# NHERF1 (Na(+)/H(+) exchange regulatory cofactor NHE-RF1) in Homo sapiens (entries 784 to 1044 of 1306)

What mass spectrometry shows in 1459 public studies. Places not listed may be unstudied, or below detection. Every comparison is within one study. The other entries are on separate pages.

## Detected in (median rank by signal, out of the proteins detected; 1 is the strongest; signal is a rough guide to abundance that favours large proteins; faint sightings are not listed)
• carotid atherosclerotic plaque — #3000 of 4400 (1 study)
• proximal tubular epithelial cells — #3700 of 6400 (1 study)
• iPSC-derived dopaminergic neurons — #4300 of 8800 (1 study)
• HEK293T cells (Homo sapiens with Severe acute respiratory syndrome coronavirus 2) — #3400 of 5200 (1 study)
• thoracic aorta — #3800 of 6800 (1 study)
• SCaBER cells — #3400 of 5400 (1 study)
• cardiac organoids — #3800 of 6600 (1 study)
• interventricular septum — #3500 of 5400 (1 study)
• hepatic stellate cells — #3800 of 6400 (1 study)
• bone marrow mesenchymal stromal cells — #3700 of 5800 (1 study)
• myocardium — #3700 of 6000 (1 study)
• TIG-3 cells — #4000 of 6700 (1 study)
• heart left ventricle — #3700 of 5500 (1 study)
• skin tumor — #4100 of 6500 (1 study)
• THP-1 macrophages (Homo sapiens with Vaccinia virus) — #4400 of 7200 (1 study)
• iPSC-derived endothelial cells — #4400 of 6700 (1 study)

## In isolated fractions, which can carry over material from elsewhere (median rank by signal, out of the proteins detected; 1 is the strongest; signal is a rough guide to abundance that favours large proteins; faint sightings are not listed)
• nasal epithelial cells, mucus — #31 of 4000 (1 study)
• bronchial epithelial cells, mucus — #35 of 4000 (1 study)
• MDS-L cells, nucleus — #38 of 2400 (1 study)
• iPSC-derived astrocytes, extracellular vesicles (Homo sapiens with JC polyomavirus) — #73 of 3600 (1 study)
• hippocampus, RIPA buffer extract — #82 of 4200 (1 study)
• regulatory T cells, extracellular vesicles — #38 of 840 (1 study)
• ARPE-19 cells, extracellular vesicles — #56 of 1700 (1 study)
• CD4+ T cells, extracellular vesicles — #45 of 1000 (1 study)
• A3.01 cells, extracellular vesicles — #45 of 770 (1 study)
• CD8+ T cells, extracellular vesicles — #43 of 580 (1 study)
• white matter, extracellular vesicles — #110 of 3500 (1 study)
• PLB-985 cells, extracellular vesicles (Homo sapiens with Aspergillus fumigatus) — #71 of 1500 (1 study)
• iPSC-derived astrocytes, extracellular vesicles — #110 of 3600 (1 study)
• PLB-985 cells, extracellular vesicles — #71 of 1500 (1 study)
• CD4+ T cells, cell surface — #38 of 420 (1 study)
• hippocampus, lysis buffer extract — #140 of 4300 (1 study)
• amniotic fluid, extracellular vesicles — #130 of 3400 (3 studies, 60 to 140)
• MCF10A cells, extracellular vesicles — #86 of 1300 (2 studies, 82 to 90)
• Caco-2 cells, extracellular vesicles — #100 of 1700 (1 study)
• natural killer cells, extracellular vesicles — #66 of 700 (1 study)
• endometrial tumor, extracellular vesicles — #80 of 900 (1 study)
• retinal pigment epithelium, mitochondria-enriched fraction — #180 of 4100 (1 study)
• retina, RIPA buffer extract — #220 of 4600 (1 study)
• Huh7 cells, cytoplasm — #260 of 5700 (1 study)
• Jurkat cells, extracellular vesicles — #200 of 3100 (2 studies, 43 to 350)
• iPSC-derived astrocytes, culture medium — #200 of 3100 (1 study)
• brain, extracellular vesicles — #180 of 2400 (2 studies, 130 to 230)
• breast cancer cell lines, culture medium — #140 of 1500 (1 study)
• salivary pellicle, pellicle — #77 of 450 (1 study)
• urine, extracellular vesicles — #130 of 1100 (9 studies, middle half 81 to 180)
• ARPE-19 cells, early endosomes — #190 of 2600 (1 study)
• HCT116 cells, membranes — #240 of 3800 (1 study)
• neutrophils, cytosol — #160 of 1500 (1 study)
• saliva, extracellular vesicles — #130 of 900 (2 studies)
• Man-13 embryonic stem cells, culture medium — #200 of 2300 (1 study)
• MCF7 cells, cytosol — #130 of 810 (1 study)
• retina, lysis buffer extract — #300 of 4400 (1 study)
• seminal plasma, extracellular vesicles — #220 of 2200 (1 study)
• U937 cells, culture medium — #220 of 2100 (1 study)
• PC-3 cells, extracellular vesicles — #160 of 1000 (1 study)
• SW480 cells, extracellular vesicles — #200 of 1600 (2 studies, 110 to 290)
• kidney organoids, extracellular matrix — #300 of 3500 (1 study)
• T47D cells, mitochondria — #240 of 2100 (1 study)
• Caco-2 cells, membranes — #260 of 2600 (1 study)
• plasma cells, cell surface — #310 of 3500 (1 study)
• COLO 205 cells, extracellular vesicles — #240 of 2100 (1 study)
• bronchial epithelial cells, apical secretome — #120 of 500 (1 study)
• spinal cord, synaptoneurosomes — #390 of 5500 (1 study)
• prefrontal cortex, small extracellular vesicles — #110 of 440 (1 study)
• MDA-MB-468 cells, culture medium — #260 of 2400 (1 study)
• ascites, extracellular vesicles — #220 of 1600 (2 studies, 140 to 310)
• frontal cortex, sarkosyl-insoluble fraction — #150 of 720 (1 study)
• K562 cells, NP-40-soluble fraction — #410 of 5400 (1 study)
• endothelial cell-pericyte junctions, cell-cell junctions — #140 of 630 (1 study)
• MCF-12F cells, mitochondria — #260 of 2100 (1 study)
• HUVEC, extracellular vesicles (Homo sapiens with Zika virus) — #150 of 660 (1 study)
• BxPC-3 cells, culture medium — #300 of 2600 (1 study)
• T-47D cells, extracellular vesicles — #160 of 690 (1 study)
• MDA-MB-231 cells, mitochondria — #290 of 2100 (1 study)
• MCF7 cells, membrane and organelle fraction — #280 of 1800 (1 study)
• stomach, ultrafiltrate below 10 kDa — #270 of 1700 (1 study)
• PANC-1 cells, extracellular vesicles — #340 of 2500 (1 study)
• brain, total lysate — #230 of 1100 (1 study)
• MCF-7 cells, extracellular vesicles — #320 of 2100 (3 studies, 220 to 510)
• frontal cortex, aggregate-depleted supernatant — #280 of 1500 (1 study)
• HepG2 cells, culture medium — #240 of 1100 (1 study)
• OE21 cells, culture medium — #260 of 1200 (1 study)
• MOLM-14 cells, extracellular vesicles — #400 of 2800 (1 study)
• HT-29 cells, extracellular vesicles — #360 of 2300 (1 study)
• 1411H cells, culture medium — #240 of 990 (1 study)
• WI-26 fibroblasts, culture medium — #340 of 2000 (1 study)
• glioma cells, extracellular vesicles — #250 of 980 (1 study)
• K562 cells, extracellular vesicles — #280 of 1200 (1 study)
• MCF7 cells, nucleus — #250 of 980 (1 study)
• COLO 205 cells, culture medium — #380 of 2200 (1 study)
• HFFF-TERT fibroblasts, cell surface — #350 of 1900 (2 studies, 300 to 400)
• apoptotic bodies, extracellular vesicles — #390 of 2200 (1 study)
• LoVo cells, extracellular vesicles — #380 of 2000 (1 study)
• Brodmann area 39 cortex, sarkosyl-insoluble fraction — #300 of 1200 (1 study)
• Caco-2 cells, culture medium — #390 of 2100 (2 studies, 280 to 510)
• Huh7 cells, culture medium — #330 of 1400 (1 study)
• HaCaT cells, culture medium — #320 of 1300 (1 study)
• HCT116 cells, extracellular vesicles — #380 of 1800 (1 study)
• KG-1a cells, SMA-resistant membranes — #460 of 2700 (1 study)
• BxPC-3 cells, extracellular vesicles (Homo sapiens with Rattus norvegicus) — #280 of 960 (1 study)
• glomerulus, cellular fraction — #450 of 2300 (1 study)
• HEK293F cells, cytoplasm — #710 of 5700 (1 study)
• HBEC34-KT cells, culture medium — #660 of 5000 (1 study)
• KM12L4a cells, culture medium — #500 of 2700 (1 study)
• HIPEC cells, extracellular vesicles (Homo sapiens with Human betaherpesvirus 5) — #460 of 2300 (1 study)
• cerebral cortex, synaptoneurosomes — #720 of 5400 (1 study)
• pancreatic cancer cell lines, cell surface — #590 of 3600 (1 study)
• NLF cells, plasma membrane — #660 of 4300 (1 study)
• 16HBE14o- cells, extracellular vesicles — #350 of 1200 (1 study)
• MDA-MB-231 cells, extracellular vesicles — #450 of 1900 (3 studies, 360 to 580)
• HIPEC cells, extracellular vesicles — #490 of 2200 (1 study)
• brain microvascular endothelial cells, culture medium — #430 of 1700 (1 study)
• platelets, secretome — #470 of 1900 (1 study)
• MDA-MB-231 cells, membranes — #720 of 4300 (1 study)
• C91/PL cells, virions (Homo sapiens with Human T-lymphotropic virus 1) — #500 of 2100 (1 study)
• induced pluripotent stem cells, culture medium — #440 of 1600 (1 study)
• BEAS-2B cells, cytoplasm — #690 of 3800 (1 study)
• Kelly cells, plasma membrane — #650 of 3400 (1 study)
• brain microvascular endothelial cells, extracellular vesicles — #440 of 1500 (1 study)
• HCT116 cells, culture medium — #550 of 2400 (2 studies, 500 to 610)
• pancreatic ductal adenocarcinoma cells, secretome — #630 of 3100 (1 study)
• HT-29 cells, culture medium — #530 of 2200 (1 study)
• ARPE-19 cells, late endosomes — #560 of 2400 (1 study)
• induced pluripotent stem cells, mitochondria-enriched membranes — #660 of 3300 (1 study)
• myotubes, culture medium — #580 of 2500 (1 study)
• LS1034 cells, culture medium — #880 of 5700 (1 study)
• BEAS-2B cells, nucleus — #700 of 3600 (1 study)
• LoVo cells, culture medium — #550 of 2100 (1 study)
• kidney tubulointerstitium, cellular fraction — #540 of 2000 (1 study)
• IMR-5 cells, plasma membrane — #820 of 4500 (1 study)
• MDA-MB-231 cells, cytosol — #790 of 4200 (1 study)
• fibroblasts, cytosol — #960 of 6100 (1 study)
• HEK293T cells, extracellular vesicles — #630 of 2500 (3 studies, 460 to 750)
• LAPC-4 cells, extracellular vesicles — #950 of 5600 (1 study)
• K562 cells, mitochondria insoluble fraction — #670 of 2700 (1 study)
• MEG-01 cells, secretome — #640 of 2300 (1 study)
• SK-N-AS cells, plasma membrane — #890 of 4400 (1 study)
• fibroblasts, cytosol (Homo sapiens with Murine respirovirus) — #1000 of 5900 (1 study)
• U2OS cells, mitochondrial membranes — #820 of 3600 (1 study)
• HCT116 cells, cytoplasm — #750 of 3000 (2 studies, 700 to 810)
• A549 cells, early endosomes (Homo sapiens with Influenza A virus) — #1200 of 7400 (1 study)
• NCCIT cells, membranes — #820 of 3400 (1 study)
• SW480 cells, culture medium — #1000 of 5100 (1 study)
• angular gyrus, sarkosyl-insoluble fraction — #1200 of 7500 (1 study)
• Expi293F cells, extracellular vesicles — #780 of 2900 (1 study)
• kidney organoids, cellular fraction — #990 of 4100 (1 study)
• HNSCC cell lines, culture medium — #860 of 3000 (1 study)
• PANC-1 cells, culture medium — #840 of 2800 (1 study)
• colorectal cancer cell lines, culture medium — #1000 of 4100 (1 study)
• AMO-1 cells, cell surface — #970 of 3400 (1 study)
• neuroblastoma xenograft, plasma membrane — #1100 of 4400 (1 study)
• HEK293F cells, microsomes — #1000 of 3500 (1 study)
• pancreatic cancer cell lines, culture medium — #1100 of 4100 (1 study)
• glioblastoma cells, mitochondria-associated membranes — #1600 of 7500 (1 study)
• A549 cells, late endosomes (Homo sapiens with Influenza A virus) — #1500 of 7200 (1 study)
• liver, microsomes — #1100 of 3800 (1 study)
• NBL-S cells, plasma membrane — #1300 of 4800 (1 study)
• HEK293 cells, soluble fraction — #1200 of 4300 (1 study)
• lung cancer cell lines, culture medium — #1200 of 4100 (1 study)
• HEK293 cells, mitochondria — #1600 of 7000 (2 studies, 1500 to 1700)
• engineered vascular tissue, soluble extract — #2200 of 8100 (1 study)

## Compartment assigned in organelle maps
• cytoplasm — MRC-5 cells, fibroblasts, HCT116 cells
• plasma membrane — U2OS cells, HEK293 cells, CFBE41o- cells
• cytosol — SGBS adipocytes, iNeurons, HaCaT cells, A549 cells

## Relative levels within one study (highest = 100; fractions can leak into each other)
• kidney cancer cell lines 100, breast cancer cell lines 74, liver cancer cell lines 72, haematopoietic and lymphoid cancer cell lines 68, down to soft tissue cancer cell lines 20
• MCF7 cells 100, LCC2 cells 79, SK-BR-3 cells 66, HCC70 cells 54, down to BT-549 cells 28
• MCF7 cells 100, HCC1419 cells 95, T47D cells 93, HCC38 cells 37, down to SUM149PT cells 25
• MDA-MB-453 cells 100, SUM185PE cells 61, MDA-MB-468 cells 54, HCC2157 cells 53, down to BT-549 cells 31
• induced pluripotent stem cells 100, neural progenitor cells 29, cortical neurons 6
• Kupffer cells 100, hepatocytes 98, liver sinusoidal endothelial cells 8, hepatic stellate cells 5
• induced pluripotent stem cells 100, embryoid bodies 92, foreskin fibroblasts 26
• HT-29 cells 100, induced pluripotent stem cells 49, RKO cells 28
• embryonic stem cells 100, embryoid bodies 90, foreskin fibroblasts 42
• embryoid bodies 100, embryonic stem cells 36, foreskin fibroblasts 30
• A-498 cells 100, ACHN cells 25, Caki-1 cells 13, Caki-2 cells 1
• Kasumi-1 cells 100, KG-1a cells 97, KG-1 cells 93, U-937 cells 92, down to ML-2 cells 14
• SH-4 cells 100, SK-MEL-1 cells 91, SK-MEL-3 cells 66, A375 cells 42, down to RPMI-7951 cells 32
• MOLT-13 cells 100, ALL-SIL cells 59, PEER cells 56, CCRF-HSB-2 cells 52, down to NALM-6 cells 9
• MDA-MB-453 cells extracellular vesicles 100, ZR-75 cells extracellular vesicles 36, MCF7 cells extracellular vesicles 27, MDA-MB-231 cells extracellular vesicles 5
• COR-L24 cells 100, KYSE-270 cells 68, TT cells 31, SU.86.86 cells 30
• 2102Ep cells 100, embryonic stem cells 86
• cerebellar white matter 100, lateral ganglionic eminence 82, dorsal subventricular zone 79, spinal cord 62, down to cerebral cortex 19
• Caco-2 cells membranes 100
• NUGC cells 100, MKN cells 35, HFE cells 33
• induced pluripotent stem cells 100, iPSC-derived endothelial cells 3, HUVEC 2
• CAL-33 cells 100, Jurkat cells 87, HEK293T cells 39, SK-N-AS cells 20
• RPE1 cells 100, HCT116 cells 94, U2OS cells 66, HEK293T cells 50
• SNU-387 cells 100, Huh7 cells 92, HuH-1 cells 78, PLC/PRF/5 cells 69, down to SNU-182 cells 6
• MCF7 cells 100, Jurkat cells 20, A431 cells 13, NCI-H1975 cells 10, down to SK-MEL-147 cells 4
• U266 cells extracellular vesicles 100, MM.1S cells extracellular vesicles 45, H929 cells extracellular vesicles 16
• HPAC cells 100, AsPC-1 cells 96, SW1990 cells 74, PANC-1 cells 44, down to MIA PaCa-2 cells 21
• MCF7 cells 100, HepG2 cells 74, Jurkat cells 63, U2OS cells 54, down to RKO cells 12
• SNU-387 cells 100, Huh7 cells 94, HuH-1 cells 80, PLC/PRF/5 cells 71, down to SNU-182 cells 6
• NCI-H1437 cells culture medium 100, NCI-H1975 cells culture medium 41, NCI-H23 cells culture medium 30
• GIN31 cells 100, GIN8 cells 12, GIN28 cells 6
• GIN31 cells membranes 100, GIN8 cells membranes 15, GIN28 cells membranes 8, astrocytes membranes 6
• KURAMOCHI cells 100, IGROV1 cells 60, NIH:OVCAR-3 cells 51, A2780 cells 39, down to ES-2 cells 17
• NOMO-1 cells 100, MOLM-16 cells 67, K562 cells 45
• MDA-MB-231 cells 100, MCF10A cells 57, BT-549 cells 33
• terminal ileum 100, proximal colon 10, distal colon 9
• fractions of HEK293T cells: whole 100, microsomes 73, REEP5-positive ER membrane vesicles 43
• fractions of HEK293T cells: SEC61b-positive ER membrane vesicles 100, whole 60, microsomes 52

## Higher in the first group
• gemcitabine (20 nM, 24 h) vs untreated — human A375 melanoma cells — 1.6-fold (n=3)
• actinomycin D + nutlin-3a vs untreated — human A549 lung carcinoma cells (lysate) — 2.2-fold (n=3)
• 3D culture vs 2D adherent culture, control shGFP cells — human A673 Ewing sarcoma cells — 1.5-fold (n=3)
• doxycycline-induced EWSR1-FLI1 knockdown vs untreated — human A673 Ewing sarcoma cells with doxycycline-inducible EWSR1-FLI1 shRNA — 2.7-fold (n=3)
• SARS-CoV-2 infection vs mock — primary human brain astrocytes cultured from healthy cortical tissue — 1.3-fold (n=3)
• 24 h after induction vs uninduced, both DMSO vehicle — chromatin fraction of human BLaER1 cells — 6.6-fold (n=3)
• triple-negative breast tumor vs matched adjacent non-tumor tissue — surgically resected breast tissue from patients with triple-negative breast cancer — 1.8-fold (n=9)
• SARS-CoV-2 infection (24 h) vs mock — human Calu-3 cells — 1.6-fold (n=3)
• INCB054329 vs vehicle in DSP-corrected organoids — human pluripotent stem cell-derived cardiac organoids (DM-matured) with corrected DSP gene — 2.3-fold (n=4)
• TWS119 (7 µmol/L) vs DMSO — chronically stimulated human primary CD8+ T cells expanded in culture — 1.8-fold (n=3)
• schizophrenia patient-derived vs healthy control-derived — cerebral organoids (35-40 days in vitro) differentiated from human induced pluripotent stem cells — 1.6-fold (n=8)
• subarachnoid hemorrhage vs control — cerebrospinal fluid from human patients — 1.9-fold (n=4)
• differentiated cells vs stem cells — differentiated epithelial cells of human colon organoids grown in vitro vs stem cells of human colon organoids grown in vitro — 2.8-fold (n=3)
• colorectal cancer vs adenoma — colorectal carcinoma tissue vs colorectal adenoma tissue — 1.5-fold (n=30)
• STM METTL3 inhibitor vs DMSO — secreted proteins in conditioned medium of cultured human cells — 1.4-fold (n=4)
• 30 days of differentiation vs undifferentiated stem cells — human neocortex-derived neuroepithelial stem cell cultures — 1.6-fold (n=3)
• 60 days of differentiation vs undifferentiated stem cells — human neocortex-derived neuroepithelial stem cell cultures — 1.6-fold (n=3)
• 90 days of differentiation vs undifferentiated stem cells — human neocortex-derived neuroepithelial stem cell cultures — 2-fold (n=3)
• 120 days of differentiation vs undifferentiated stem cells — human neocortex-derived neuroepithelial stem cell cultures — 2.4-fold (n=2)
• embryoid body differentiation vs undifferentiated stem cells — embryoid bodies differentiated from human HS980 embryonic stem cells vs human HS980 embryonic stem cells — 2.8-fold (n=3)
• C9ORF72 frontotemporal dementia vs control — synaptosomes from postmortem human frontal cortex — 1.8-fold (n=10)
• filaggrin shRNA knockdown vs scrambled shRNA control — human HaCaT keratinocyte cells transduced with lentiviral shRNA — 1.8-fold (n=4)
• gefitinib-resistant HCC827/GR vs parental HCC827 — human HCC827 lung adenocarcinoma cells — 2.1-fold (n=3)
• TGFB1 (10 ng/mL, 48 h) vs untreated — human HCCLM3 hepatocellular carcinoma cells — 1.5-fold (n=3)
• TSPAN2 overexpression vs CD63 overexpression — extracellular vesicles from human HEK-293T cells — 1.9-fold (n=3)
• LYSET knockout vs wild type — lysosomes purified from human HEK293T cells — 2.3-fold (n=3)
• day 12 of hepatogenic differentiation vs day 0 undifferentiated — human induced pluripotent stem cells undergoing hepatogenic differentiation — 6.1-fold (n=4)
• day 12 of HC3X differentiation vs day 0 undifferentiated — human induced pluripotent stem cells undergoing hepatogenic differentiation — 4.2-fold (n=4)
• day 20 of HC3X differentiation vs day 0 undifferentiated — human induced pluripotent stem cells undergoing hepatogenic differentiation — 4-fold (n=4)
• ATRA (10 µM, 72 h) vs no ATRA, wild type — human HL-60 cells — 1.7-fold (n=2)
• sodium butyrate (0.5 mM, 5 days) vs undifferentiated — human HL-60 clone 15 cells — 2-fold (n=4)
• sodium butyrate plus IL-5 (5 days) vs undifferentiated — human HL-60 clone 15 cells — 1.9-fold (n=4)
• serum starvation (0.01% FBS, 1 day) vs complete medium — proliferative early-passage human IMR90 lung fibroblasts — 1.5-fold (n=3)
• induced hepatocytes vs iPSCs, both control — induced hepatocytes differentiated from human iPSCs in culture vs human induced pluripotent stem cells — 1.8-fold (n=5)
• iPSC 201B7 vs parental dermal fibroblasts — human induced pluripotent stem cells 201B7 vs human dermal fibroblasts HDF1388 in culture — 4.7-fold (n=3)
• day 4 of differentiation vs day 0 iPSCs — human Ff-I01 iPSCs differentiated into hepatocyte-like cells in 2D culture — 2.7-fold (n=2)
• day 7 of differentiation vs day 0 iPSCs — human Ff-I01 iPSCs differentiated into hepatocyte-like cells in 2D culture — 1.5-fold (n=3)
• day 9 of differentiation vs day 0 iPSCs — human Ff-I01 iPSCs differentiated into hepatocyte-like cells in 2D culture — 2.1-fold (n=3)
• day 11 of differentiation vs day 0 iPSCs — human Ff-I01 iPSCs differentiated into hepatocyte-like cells in 2D culture — 2-fold (n=3); this study has 3 more such comparisons
• basal-out suspension culture vs Matrigel culture, both in differentiation medium for 6 days — human jejunal enteroids derived from adult stem cells — 2-fold (n=4)
• apical-out suspension culture vs Matrigel culture, both in differentiation medium for 6 days — human jejunal enteroids derived from adult stem cells — 4-fold (n=4)
• TGF-β1 (96 h) vs untreated — culture medium of human kidney PDGFRβ+ mesenchymal cells — 1.4-fold (n=3)
• severe alcohol-related hepatitis vs alcohol-related cirrhosis — RIPA-insoluble protein fraction of human liver tissue — 1.7-fold (n=11)
• apalutamide-resistant vs parental — human LNCaP prostate cancer cells grown as 3D organoids in matrix — 1.9-fold (n=4)
• fibrotic honeycomb airways vs fibrotic uninvolved airways — airway cells laser-microdissected from human lung tissue sections — 1.9-fold (n=10)
• classical Hodgkin lymphoma cells vs germinal centre B cells — laser-microdissected cells from FFPE lymph node tissue of a patient with composite lymphoma — 2.3-fold (n=4, technical repeats)
• classical Hodgkin lymphoma cells vs small lymphocytic lymphoma cells — laser-microdissected cells from FFPE lymph node tissue of a patient with composite lymphoma — 2.1-fold (n=4, technical repeats)
• palbociclib (7 days) vs DMSO, in serum-containing medium — human MDA-MB-231 breast cancer cells — 1.4-fold (n=2)
• MDA-MB-231 triple-negative breast cancer cells vs non-tumorigenic MCF-10A cells — human MDA-MB-231 breast cancer cells vs human MCF-10A breast epithelial cells — 1.7-fold (n=9)
• doxycycline-induced EWSR1-FLI1 knockdown vs untreated — human MHH-ES-1 Ewing sarcoma cells with doxycycline-inducible EWSR1-FLI1 shRNA — 2.9-fold (n=3)
• TA shRNA knockdown vs wild type (10 days) — human MKL-1 Merkel cell carcinoma cells — 1.5-fold (n=3)
• LPS (100 ng/ml, 4 h) vs unstimulated — CD14+ monocytes purified from human peripheral blood and cultured 4 h in RPMI with 5% FCS — 1.7-fold (n=5)
• CAF-induced MDSC vs immature dendritic cells — monocyte-derived myeloid cells from healthy human blood donors — 1.7-fold (n=3)
• day 120 vs day 40 in hSYN1::dTomato+ neurons — hSYN1::dTomato-positive cells FACS-sorted from telencephalic organoids grown from human H9 dual reporter stem cells — 1.4-fold (n=3)
• sotorasib plus JWJ-01-306 vs sotorasib alone (5 days) — human pancreatic ductal adenocarcinoma cells — 1.6-fold (n=3)
• PDIA1 knockdown vs scrambled control — human prostate cancer cells — 2.7-fold (n=5)
• doxycycline-induced EWSR1-FLI1 knockdown vs untreated — human RD-ES Ewing sarcoma cells with doxycycline-inducible EWSR1-FLI1 shRNA — 1.7-fold (n=3)
• day 3 vs day 0 of neuronal induction, 2D culture — human ReNcell neural stem cells differentiated into neurons — 1.6-fold (n=2)